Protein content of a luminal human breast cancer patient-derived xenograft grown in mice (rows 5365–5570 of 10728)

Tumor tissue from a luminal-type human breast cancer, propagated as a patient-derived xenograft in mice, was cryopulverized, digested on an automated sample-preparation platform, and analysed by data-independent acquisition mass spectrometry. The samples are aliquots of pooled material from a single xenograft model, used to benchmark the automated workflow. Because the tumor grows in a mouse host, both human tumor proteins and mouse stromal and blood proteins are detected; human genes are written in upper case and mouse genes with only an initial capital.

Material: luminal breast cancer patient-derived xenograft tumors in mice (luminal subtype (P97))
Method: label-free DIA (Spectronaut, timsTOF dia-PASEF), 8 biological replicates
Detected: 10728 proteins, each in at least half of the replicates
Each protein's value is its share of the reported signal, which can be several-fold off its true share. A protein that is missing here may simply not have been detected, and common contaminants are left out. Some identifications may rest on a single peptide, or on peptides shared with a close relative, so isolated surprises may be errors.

| symbol | description | matched species | amount (ppm) |
| --- | --- | --- | --- |
| Tap1 | Antigen peptide transporter 1 | Mus musculus | 13 |
| Rigi | Antiviral innate immune response receptor RIG-I | Mus musculus | 13 |
| CORO2A | Coronin-2A | Homo sapiens | 13 |
| PBXIP1 | Pre-B-cell leukemia transcription factor-interacting protein 1 | Homo sapiens | 13 |
| PYDC1 | Pyrin domain-containing protein 1 | Homo sapiens | 13 |
| Wdfy1 | WD repeat and FYVE domain-containing protein 1 | Mus musculus | 13 |
| Edc4 | Enhancer of mRNA-decapping protein 4 | Mus musculus | 13 |
| EFR3A | Protein EFR3 homolog A | Homo sapiens | 13 |
| AHR | Aryl hydrocarbon receptor | Homo sapiens | 13 |
| Lama2 | Laminin subunit alpha-2 | Mus musculus | 13 |
| RNGTT | mRNA-capping enzyme | Homo sapiens | 13 |
| DYSF | Dysferlin | Homo sapiens | 13 |
| Cspg4 | Chondroitin sulfate proteoglycan 4 | Mus musculus | 13 |
| RREB1 | Ras-responsive element-binding protein 1 | Homo sapiens | 13 |
| Pck2 | Phosphoenolpyruvate carboxykinase [GTP], mitochondrial | Mus musculus | 13 |
| Lgals9 | Galectin-9 | Mus musculus | 13 |
| KIF21A | Kinesin-like protein KIF21A | Homo sapiens | 13 |
| HLA-DRA | HLA class II histocompatibility antigen, DR alpha chain | Homo sapiens | 13 |
| PCID2 | PCI domain-containing protein 2 | Homo sapiens | 13 |
| CIP2A | Protein CIP2A | Homo sapiens | 13 |
| HIF1AN | Hypoxia-inducible factor 1-alpha inhibitor | Homo sapiens | 13 |
| Nefl | Neurofilament light polypeptide | Mus musculus | 13 |
| TRPM4 | Transient receptor potential cation channel subfamily M member 4 | Homo sapiens | 13 |
| Traf6 | TNF receptor-associated factor 6 | Mus musculus | 13 |
| Sdha | Succinate dehydrogenase [ubiquinone] flavoprotein subunit, mitochondrial | Mus musculus | 13 |
| Exosc8 | Exosome complex component RRP43 | Mus musculus | 13 |
| FA2H | Fatty acid 2-hydroxylase | Homo sapiens | 13 |
| YJU2 | Splicing factor YJU2 | Homo sapiens | 13 |
| BAIAP2L1 | BAR/IMD domain-containing adapter protein 2-like 1 | Homo sapiens | 13 |
| P4ha2 | Prolyl 4-hydroxylase subunit alpha-2 | Mus musculus | 13 |
| Eml2 | Echinoderm microtubule-associated protein-like 2 | Mus musculus | 13 |
| NT5DC3 | 5'-nucleotidase domain-containing protein 3 | Homo sapiens | 13 |
| DAAM1 | Disheveled-associated activator of morphogenesis 1 | Homo sapiens | 13 |
| GAN | Gigaxonin | Homo sapiens | 13 |
| METTL17 | Ribosome assembly protein METTL17, mitochondrial | Homo sapiens | 13 |
| CFDP1 | Craniofacial development protein 1 | Homo sapiens | 13 |
| PI4K2A | Phosphatidylinositol 4-kinase type 2-alpha | Homo sapiens | 13 |
| Bsg | Basigin | Mus musculus | 13 |
| PSAT1 | Phosphoserine aminotransferase | Homo sapiens | 13 |
| LLPH | Protein LLP homolog | Homo sapiens | 13 |
| STK4 | Serine/threonine-protein kinase 4 | Homo sapiens | 13 |
| POLR1D | DNA-directed RNA polymerases I and III subunit RPAC2 | Homo sapiens | 13 |
| CTBS | Di-N-acetylchitobiase | Homo sapiens | 13 |
| Pxdn | Peroxidasin homolog | Mus musculus | 13 |
| OCLN | Occludin | Homo sapiens | 13 |
| TOR3A | Torsin-3A | Homo sapiens | 13 |
| CASC3 | Protein CASC3 | Homo sapiens | 13 |
| NDUFA1 | NADH dehydrogenase [ubiquinone] 1 alpha subcomplex subunit 1 | Homo sapiens | 13 |
| Zwilch | Protein zwilch homolog | Mus musculus | 13 |
| TTC9C | Tetratricopeptide repeat protein 9C | Homo sapiens | 13 |
| Pdgfrb | Platelet-derived growth factor receptor beta | Mus musculus | 13 |
| RRP8 | Ribosomal RNA-processing protein 8 | Homo sapiens | 13 |
| Csf1r | Macrophage colony-stimulating factor 1 receptor | Mus musculus | 13 |
| Eif3f | Eukaryotic translation initiation factor 3 subunit F | Mus musculus | 13 |
| PCIF1 | mRNA (2'-O-methyladenosine-N(6)-)-methyltransferase | Homo sapiens | 13 |
| ZCCHC3 | Zinc finger CCHC domain-containing protein 3 | Homo sapiens | 13 |
| Adi1 | Acireductone dioxygenase | Mus musculus | 13 |
| IRAK1 | Interleukin-1 receptor-associated kinase 1 | Homo sapiens | 13 |
| Dync1i2 | Cytoplasmic dynein 1 intermediate chain 2 | Mus musculus | 13 |
| Dusp3 | Dual specificity protein phosphatase 3 | Mus musculus | 13 |
| NOA1 | Nitric oxide-associated protein 1 | Homo sapiens | 13 |
| Arb2a | Cotranscriptional regulator ARB2A | Mus musculus | 13 |
| Lrch1 | Leucine-rich repeat and calponin homology domain-containing protein 1 | Mus musculus | 13 |
| Foxo3 | Forkhead box protein O3 | Mus musculus | 13 |
| Pawr | PRKC apoptosis WT1 regulator protein | Mus musculus | 13 |
| COX15 | Heme A synthase COX15 | Homo sapiens | 13 |
| VPS52 | Vacuolar protein sorting-associated protein 52 homolog | Homo sapiens | 13 |
| RCHY1 | RING finger and CHY zinc finger domain-containing protein 1 | Homo sapiens | 13 |
| C9orf50 | Uncharacterized protein C9orf50 | Homo sapiens | 13 |
| Ndufs8 | NADH dehydrogenase [ubiquinone] iron-sulfur protein 8, mitochondrial | Mus musculus | 13 |
| FAM120B | Constitutive coactivator of peroxisome proliferator-activated receptor gamma | Homo sapiens | 13 |
| Oplah | 5-oxoprolinase | Mus musculus | 13 |
| Fnta | Protein farnesyltransferase/geranylgeranyltransferase type-1 subunit alpha | Mus musculus | 13 |
| SPATS2 | Spermatogenesis-associated serine-rich protein 2 | Homo sapiens | 13 |
| BLOC1S3 | Biogenesis of lysosome-related organelles complex 1 subunit 3 | Homo sapiens | 12 |
| MTMR1 | Phosphatidylinositol-3-phosphate phosphatase MTMR1 | Homo sapiens | 12 |
| DHX38 | Pre-mRNA-splicing factor ATP-dependent RNA helicase PRP16 | Homo sapiens | 12 |
| Trir | Telomerase RNA component interacting RNase | Mus musculus | 12 |
| Nmral1 | NmrA-like family domain-containing protein 1 | Mus musculus | 12 |
| ATRX | Transcriptional regulator ATRX | Homo sapiens | 12 |
| MAPKAP1 | Target of rapamycin complex 2 subunit MAPKAP1 | Homo sapiens | 12 |
| SIK3 | Serine/threonine-protein kinase SIK3 | Homo sapiens | 12 |
| Ythdc2 | 3'-5' RNA helicase YTHDC2 | Mus musculus | 12 |
| SPTY2D1 | Protein SPT2 homolog | Homo sapiens | 12 |
| SH2D4A | SH2 domain-containing protein 4A | Homo sapiens | 12 |
| IFIT1 | Antiviral innate immune response effector IFIT1 | Homo sapiens | 12 |
| Hnrnpf | Heterogeneous nuclear ribonucleoprotein F | Mus musculus | 12 |
| OASL | 2'-5'-oligoadenylate synthase-like protein | Homo sapiens | 12 |
| Ehd1 | EH domain-containing protein 1 | Mus musculus | 12 |
| Trim32 | E3 ubiquitin-protein ligase TRIM32 | Mus musculus | 12 |
| CHD8 | Chromodomain-helicase-DNA-binding protein 8 | Homo sapiens | 12 |
| Clec3b | Tetranectin | Mus musculus | 12 |
| Ipo4 | Importin-4 | Mus musculus | 12 |
| ATN1 | Atrophin-1 | Homo sapiens | 12 |
| Macroh2a1 | Core histone macro-H2A.1 | Mus musculus | 12 |
| P3h1 | Prolyl 3-hydroxylase 1 | Mus musculus | 12 |
| Adk | Adenosine kinase | Mus musculus | 12 |
| GFOD1 | Glucose-fructose oxidoreductase domain-containing protein 1 | Homo sapiens | 12 |
| VWA5A | von Willebrand factor A domain-containing protein 5A | Homo sapiens | 12 |
| AGPAT3 | 1-acyl-sn-glycerol-3-phosphate acyltransferase gamma | Homo sapiens | 12 |
| Vav1 | Proto-oncogene vav | Mus musculus | 12 |
| SLC25A20 | Mitochondrial carnitine/acylcarnitine carrier protein | Homo sapiens | 12 |
| Parp3 | Protein mono-ADP-ribosyltransferase PARP3 | Mus musculus | 12 |
| Prrc2a | Protein PRRC2A | Mus musculus | 12 |
| EPHB3 | Ephrin type-B receptor 3 | Homo sapiens | 12 |
| ADGRG1 | Adhesion G-protein coupled receptor G1 | Homo sapiens | 12 |
| MRPS24 | Small ribosomal subunit protein uS3m | Homo sapiens | 12 |
| TOR1AIP2 | Torsin-1A-interacting protein 2 | Homo sapiens | 12 |
| SULT1A3/SULT1A4 | Sulfotransferase 1A3 | Homo sapiens | 12 |
| PEX14 | Peroxisomal membrane protein PEX14 | Homo sapiens | 12 |
| Htra3 | Serine protease HTRA3 | Mus musculus | 12 |
| IGSF3 | Immunoglobulin superfamily member 3 | Homo sapiens | 12 |
| TUBGCP3 | Gamma-tubulin complex component 3 | Homo sapiens | 12 |
| MRGBP | MRG/MORF4L-binding protein | Homo sapiens | 12 |
| SCYL3 | Protein-associating with the carboxyl-terminal domain of ezrin | Homo sapiens | 12 |
| MED14 | Mediator of RNA polymerase II transcription subunit 14 | Homo sapiens | 12 |
| ZMYM2 | Zinc finger MYM-type protein 2 | Homo sapiens | 12 |
| M6PR | Cation-dependent mannose-6-phosphate receptor | Homo sapiens | 12 |
| PPM1F | Protein phosphatase 1F | Homo sapiens | 12 |
| PARG | Poly(ADP-ribose) glycohydrolase | Homo sapiens | 12 |
| Myo1d | Unconventional myosin-Id | Mus musculus | 12 |
| Rangap1 | Ran GTPase-activating protein 1 | Mus musculus | 12 |
| Glud1 | Glutamate dehydrogenase 1, mitochondrial | Mus musculus | 12 |
| URB2 | Unhealthy ribosome biogenesis protein 2 homolog | Homo sapiens | 12 |
| LETMD1 | LETM1 domain-containing protein 1 | Homo sapiens | 12 |
| Ncf1 | Neutrophil cytosol factor 1 | Mus musculus | 12 |
| KLHL9 | Kelch-like protein 9 | Homo sapiens | 12 |
| ELMO3 | Engulfment and cell motility protein 3 | Homo sapiens | 12 |
| ZNF830 | Zinc finger protein 830 | Homo sapiens | 12 |
| GPALPP1 | GPALPP motifs-containing protein 1 | Homo sapiens | 12 |
| PREX1 | Phosphatidylinositol 3,4,5-trisphosphate-dependent Rac exchanger 1 protein | Homo sapiens | 12 |
| EXOC6 | Exocyst complex component 6 | Homo sapiens | 12 |
| SAMD9L | Sterile alpha motif domain-containing protein 9-like | Homo sapiens | 12 |
| PPP1R12C | Protein phosphatase 1 regulatory subunit 12C | Homo sapiens | 12 |
| TCAF1 | TRPM8 channel-associated factor 1 | Homo sapiens | 12 |
| NCK2 | Cytoplasmic protein NCK2 | Homo sapiens | 12 |
| ZNF592 | Zinc finger protein 592 | Homo sapiens | 12 |
| MICAL3 | [F-actin]-monooxygenase MICAL3 | Homo sapiens | 12 |
| GTPBP10 | GTP-binding protein 10 | Homo sapiens | 12 |
| GNAI2 | Guanine nucleotide-binding protein G(i) subunit alpha-2 | Homo sapiens | 12 |
| Chkb | Choline/ethanolamine kinase | Mus musculus | 12 |
| UBR3 | E3 ubiquitin-protein ligase UBR3 | Homo sapiens | 12 |
| RUFY2 | RUN and FYVE domain-containing protein 2 | Homo sapiens | 12 |
| Fis1 | Mitochondrial fission 1 protein | Mus musculus | 12 |
| FPGS | Folylpolyglutamate synthase, mitochondrial | Homo sapiens | 12 |
| Sub1 | Activated RNA polymerase II transcriptional coactivator p15 | Mus musculus | 12 |
| Ttc38 | Tetratricopeptide repeat protein 38 | Mus musculus | 12 |
| Ppp1r18 | Phostensin | Mus musculus | 12 |
| USF2 | Upstream stimulatory factor 2 | Homo sapiens | 12 |
| Plcg2 | 1-phosphatidylinositol 4,5-bisphosphate phosphodiesterase gamma-2 | Mus musculus | 12 |
| PCCA | Propionyl-CoA carboxylase alpha chain, mitochondrial | Homo sapiens | 12 |
| Psmd12 | 26S proteasome non-ATPase regulatory subunit 12 | Mus musculus | 12 |
| STAG1 | Cohesin subunit SA-1 | Homo sapiens | 12 |
| PPHLN1 | Periphilin-1 | Homo sapiens | 12 |
| Kif5b | Kinesin-1 heavy chain | Mus musculus | 12 |
| MOCOS | Molybdenum cofactor sulfurase | Homo sapiens | 12 |
| PIK3C2A | Phosphatidylinositol 4-phosphate 3-kinase C2 domain-containing subunit alpha | Homo sapiens | 12 |
| GPATCH8 | G patch domain-containing protein 8 | Homo sapiens | 12 |
| HYCC1 | Hyccin | Homo sapiens | 12 |
| ECHDC2 | Enoyl-CoA hydratase domain-containing protein 2, mitochondrial | Homo sapiens | 12 |
| ADPGK | ADP-dependent glucokinase | Homo sapiens | 12 |
| RBBP8NL | RBBP8 N-terminal-like protein | Homo sapiens | 12 |
| NMD3 | 60S ribosomal export protein NMD3 | Homo sapiens | 12 |
| TMEM128 | Transmembrane protein 128 | Homo sapiens | 12 |
| GRB14 | Growth factor receptor-bound protein 14 | Homo sapiens | 12 |
| DCAF6 | DDB1- and CUL4-associated factor 6 | Homo sapiens | 12 |
| ATP9A | Probable phospholipid-transporting ATPase IIA | Homo sapiens | 12 |
| WDR89 | WD repeat-containing protein 89 | Homo sapiens | 12 |
| Atxn2l | Ataxin-2-like protein | Mus musculus | 12 |
| ITGA6 | Integrin alpha-6 | Homo sapiens | 12 |
| PSMB10 | Proteasome subunit beta type-10 | Homo sapiens | 12 |
| Septin4 | Septin-4 | Mus musculus | 12 |
| ANAPC5 | Anaphase-promoting complex subunit 5 | Homo sapiens | 12 |
| ABCC1 | Multidrug resistance-associated protein 1 | Homo sapiens | 12 |
| UNC50 | Protein unc-50 homolog | Homo sapiens | 12 |
| Lztfl1 | Leucine zipper transcription factor-like protein 1 | Mus musculus | 12 |
| GPN1 | GPN-loop GTPase 1 | Homo sapiens | 12 |
| MYCBP2 | E3 ubiquitin-protein ligase MYCBP2 | Homo sapiens | 12 |
| NOL10 | Nucleolar protein 10 | Homo sapiens | 12 |
| C1qtnf5 | Complement C1q tumor necrosis factor-related protein 5 | Mus musculus | 12 |
| PHF8 | Histone lysine demethylase PHF8 | Homo sapiens | 12 |
| Npm3 | Nucleoplasmin-3 | Mus musculus | 12 |
| ORC3 | Origin recognition complex subunit 3 | Homo sapiens | 12 |
| INTS7 | Integrator complex subunit 7 | Homo sapiens | 12 |
| FUCA2 | Plasma alpha-L-fucosidase | Homo sapiens | 12 |
| PRKAB1 | 5'-AMP-activated protein kinase subunit beta-1 | Homo sapiens | 12 |
| UACA | Uveal autoantigen with coiled-coil domains and ankyrin repeats | Homo sapiens | 12 |
| C1s1 | Complement C1s-1 subcomponent | Mus musculus | 12 |
| SLC27A3 | Long-chain fatty acid transport protein 3 | Homo sapiens | 12 |
| DTNBP1 | Dysbindin | Homo sapiens | 12 |
| TTC21B | Tetratricopeptide repeat protein 21B | Homo sapiens | 12 |
| TAF9 | Transcription initiation factor TFIID subunit 9 | Homo sapiens | 12 |
| Nipsnap3b | Protein NipSnap homolog 3B | Mus musculus | 12 |
| Wasf2 | Actin-binding protein WASF2 | Mus musculus | 12 |
| Necap2 | Adaptin ear-binding coat-associated protein 2 | Mus musculus | 12 |
| KIFC1 | Kinesin-like protein KIFC1 | Homo sapiens | 12 |
| Dtx3l | E3 ubiquitin-protein ligase DTX3L | Mus musculus | 12 |
| Flt1 | Vascular endothelial growth factor receptor 1 | Mus musculus | 12 |
| CTU1 | Cytoplasmic tRNA 2-thiolation protein 1 | Homo sapiens | 12 |
| Cmas | N-acylneuraminate cytidylyltransferase | Mus musculus | 12 |
| ZNF384 | Zinc finger protein 384 | Homo sapiens | 12 |
| PATL1 | Protein PAT1 homolog 1 | Homo sapiens | 12 |
| VPS37A | Vacuolar protein sorting-associated protein 37A | Homo sapiens | 12 |
| Foxf2 | Forkhead box protein F2 | Mus musculus | 12 |
| Cyfip1 | Cytoplasmic FMR1-interacting protein 1 | Mus musculus | 12 |
| Elmo1 | Engulfment and cell motility protein 1 | Mus musculus | 12 |